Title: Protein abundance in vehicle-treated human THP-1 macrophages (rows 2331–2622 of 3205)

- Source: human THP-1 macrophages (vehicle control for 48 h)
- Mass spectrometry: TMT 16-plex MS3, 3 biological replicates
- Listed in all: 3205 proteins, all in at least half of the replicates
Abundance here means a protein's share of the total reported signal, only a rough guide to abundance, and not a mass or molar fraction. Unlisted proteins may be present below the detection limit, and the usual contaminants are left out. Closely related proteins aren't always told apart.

gene	accession	abundance (ppm)
PAIP1	Q9H074	44
PPM1A	P35813	44
GCDH	Q92947	44
RHBDD2	Q6NTF9	44
RBM4	Q9BWF3	44
CTTNBP2NL	Q9P2B4	44
CYBC1	Q9BQA9	44
B3GAT3	O94766	44
SLC20A1	Q8WUM9	44
IPO11	Q9UI26	43
TAF15	Q92804	43
ARHGAP17	Q68EM7	43
POLR2E	P19388	43
STAG2	Q8N3U4	43
SIRT2	Q8IXJ6	43
EMC10	Q5UCC4	43
ARFGAP3	Q9NP61	43
CYB5R1	Q9UHQ9	43
COG1	Q8WTW3	43
CIRBP	Q14011	43
GALNS	P34059	43
NUDT1	P36639	43
NFKB2	Q00653	43
OTUD6B	Q8N6M0	43
MRPL16	Q9NX20	43
SPCS3	P61009	42
RB1	P06400	42
LYST	Q99698	42
DOK2	O60496	42
LRRFIP2	Q9Y608	42
HGS	O14964	42
TIMM13	Q9Y5L4	42
EPN1	Q9Y6I3	42
ZFR	Q96KR1	42
NCF1B	A6NI72	42
HECTD1	Q9ULT8	42
DNAJA4	Q8WW22	42
NDUFS8	O00217	42
VPS25	Q9BRG1	42
SLC25A13	Q9UJS0	42
BCL2L1	Q07817	42
RGS10	O43665	42
RPS4Y1	P22090	41
CASP3	P42574	41
WDR43	Q15061	41
SLC39A7	Q92504	41
UBR2	Q8IWV8	41
EMC4	Q5J8M3	41
OCIAD1	Q9NX40	41
IRS2	Q9Y4H2	41
PIR	O00625	41
ABCA1	O95477	41
GNPNAT1	Q96EK6	41
OSBPL11	Q9BXB4	41
ACTR10	Q9NZ32	41
GNE	Q9Y223	41
MAGED2	Q9UNF1	41
PLGRKT	Q9HBL7	41
AK6	Q9Y3D8	41
ELOVL1	Q9BW60	40
VAMP8	Q9BV40	40
TACC1	O75410	40
CHMP2A	O43633	40
BUB3	O43684	40
TXNDC9	O14530	40
RNF114	Q9Y508	40
CDKN2AIP	Q9NXV6	40
SHFL	Q9NUL5	40
CSNK2A1	P68400	40
DDX41	Q9UJV9	40
PRPF31	Q8WWY3	40
UQCC1	Q9NVA1	40
MTMR9	Q96QG7	40
THEMIS2	Q5TEJ8	40
GALK2	Q01415	40
CCS	O14618	40
NUDT3	O95989	40
PSD3	Q9NYI0	40
RPA3	P35244	40
SNX27	Q96L92	39
ANAPC7	Q9UJX3	39
SCLY	Q96I15	39
GPAT3	Q53EU6	39
IWS1	Q96ST2	39
TMEM70	Q9BUB7	39
GRN	P28799	39
TRMT112	Q9UI30	39
DNPEP	Q9ULA0	39
HEBP1	Q9NRV9	39
MZT2B	Q6NZ67	39
ITGB7	P26010	39
RPE	Q96AT9	39
ARMC1	Q9NVT9	39
LTN1	O94822	39
DCTN5	Q9BTE1	39
LZTFL1	Q9NQ48	38
ATE1	O95260	38
LPCAT1	Q8NF37	38
DDX24	Q9GZR7	38
MSH6	P52701	38
COMMD7	Q86VX2	38
ABHD14B	Q96IU4	38
PRPF38A	Q8NAV1	38
EMC2	Q15006	38
HDDC3	Q8N4P3	38
SDHB	P21912	38
FAM20B	O75063	38
VAMP2	P63027	38
MAP7D1	Q3KQU3	38
UBE2O	Q9C0C9	38
PPIP5K2	O43314	38
SIRPA	P78324	38
MRPL41	Q8IXM3	38
MT-ND4	P03905	38
BAG4	O95429	37
CYB5R4	Q7L1T6	37
XIAP	P98170	37
VPS13C	Q709C8	37
SUN2	Q9UH99	37
STRBP	Q96SI9	37
CAB39L	Q9H9S4	37
GIPC1	O14908	37
NUP43	Q8NFH3	37
COPS7B	Q9H9Q2	37
DYNLL2	Q96FJ2	37
ITGA3	P26006	37
MCU	Q8NE86	37
LSM3	P62310	37
PUDP	Q08623	37
FAR2	Q96K12	37
ACACA	Q13085	36
CLGN	O14967	36
THUMPD1	Q9NXG2	36
SEC16A	O15027	36
DUSP23	Q9BVJ7	36
SEC23A	Q15436	36
STUB1	Q9UNE7	36
SYVN1	Q86TM6	36
SMARCE1	Q969G3	36
TTYH3	Q9C0H2	36
RFT1	Q96AA3	36
RABGAP1	Q9Y3P9	36
PANK4	Q9NVE7	36
VPS37B	Q9H9H4	36
NTMT1	Q9BV86	36
RALGAPB	Q86X10	36
IMPDH1	P20839	36
MTFR1L	Q9H019	36
ACBD5	Q5T8D3	36
SLC9A7	Q96T83	36
LMBRD2	Q68DH5	36
NDUFB5	O43674	36
MRPL13	Q9BYD1	36
MTHFD2	P13995	36
WAS	P42768	36
SLC17A5	Q9NRA2	36
ASAP2	O43150	36
NUDT2	P50583	36
GLUD2	P49448	35
STOM	P27105	35
HDAC2	Q92769	35
ASF1A	Q9Y294	35
NT5E	P21589	35
PARP9	Q8IXQ6	35
UBE2G2	P60604	35
FN3KRP	Q9HA64	35
SLC25A11	Q02978	35
F8A1	P23610	35
DUSP12	Q9UNI6	35
PPP2R1B	P30154	35
TUBG1	P23258	35
FIG4	Q92562	35
HEATR3	Q7Z4Q2	35
CPSF2	Q9P2I0	35
YIPF4	Q9BSR8	35
CASP7	P55210	35
ERGIC2	Q96RQ1	35
TTC1	Q99614	35
CUL1	Q13616	35
PSD4	Q8NDX1	35
SYMPK	Q92797	35
GHDC	Q8N2G8	35
XRCC4	Q13426	35
TOP2A	P11388	35
SPART	Q8N0X7	35
GORASP2	Q9H8Y8	34
NIF3L1	Q9GZT8	34
GTSF1	Q8WW33	34
PARVB	Q9HBI1	34
FAM136A	Q96C01	34
DIABLO	Q9NR28	34
STX4	Q12846	34
CSF1	P09603	34
TIMM9	Q9Y5J7	34
PSMB5	P28074	34
NEK9	Q8TD19	34
MALT1	Q9UDY8	34
FGR	P09769	34
INTS4	Q96HW7	34
DNM3	Q9UQ16	34
ISG15	P05161	34
CBFB	Q13951	34
TUT7	Q5VYS8	34
H6PD	O95479	34
EML3	Q32P44	34
NDUFA10	O95299	34
TPD52	P55327	34
CTCF	P49711	34
MRPS17	Q9Y2R5	34
HCCS	P53701	34
AGAP3	Q96P47	33
RELA	Q04206	33
ERBIN	Q96RT1	33
PCYT1A	P49585	33
C9orf78	Q9NZ63	33
RAB4B	P61018	33
UBE2V2	Q15819	33
PRMT3	O60678	33
TMEM14C	Q9P0S9	33
WDR75	Q8IWA0	33
NUP188	Q5SRE5	33
RCSD1	Q6JBY9	33
RCC1	P18754	33
SUPT6H	Q7KZ85	33
WDR36	Q8NI36	33
POLR2C	P19387	33
VPS26B	Q4G0F5	33
GAMT	Q14353	33
ATP1B1	P05026	33
COX17	Q14061	33
CYBB	P04839	33
COA6	Q5JTJ3	33
CRYZ	Q08257	33
GABARAP	O95166	33
MTHFD1L	Q6UB35	33
TMEM165	Q9HC07	32
EXOSC4	Q9NPD3	32
PLXNB2	O15031	32
HABP2	Q14520	32
UBXN6	Q9BZV1	32
RAB5B	P61020	32
CCDC6	Q16204	32
ZFAND1	Q8TCF1	32
IMPACT	Q9P2X3	32
EXOSC7	Q15024	32
IGBP1	P78318	32
SLC2A1	P11166	32
MRPL49	Q13405	32
MICALL1	Q8N3F8	32
NHLRC2	Q8NBF2	32
C5AR1	P21730	32
WASH6P	Q9NQA3	32
MTHFR	P42898	32
ATG16L1	Q676U5	32
TMEM135	Q86UB9	32
GUSB	P08236	32
LSS	P48449	32
MAP2K4	P45985	32
NMD3	Q96D46	32
UBL4A	P11441	31
PPM1F	P49593	31
DGKA	P23743	31
FAM20C	Q8IXL6	31
BAIAP2	Q9UQB8	31
FKBP8	Q14318	31
NFS1	Q9Y697	31
CDK1	P06493	31
PPP1R21	Q6ZMI0	31
RCC2	Q9P258	31
AGPAT5	Q9NUQ2	31
DOCK7	Q96N67	31
TAOK1	Q7L7X3	31
HOOK3	Q86VS8	31
CSTF2	P33240	31
IVNS1ABP	Q9Y6Y0	31
ARPP19	P56211	31
NLRX1	Q86UT6	31
CRYZL1	O95825	31
SH3GLB2	Q9NR46	31
CD9	P21926	31
NUDT9	Q9BW91	31
POLE3	Q9NRF9	31
GPHN	Q9NQX3	31
SNAP23	O00161	31
PDHX	O00330	31
DCTPP1	Q9H773	31
NDUFA13	Q9P0J0	31
TBC1D5	Q92609	31
CD47	Q08722	31
IK	Q13123	30
WDR44	Q5JSH3	30
MEMO1	Q9Y316	30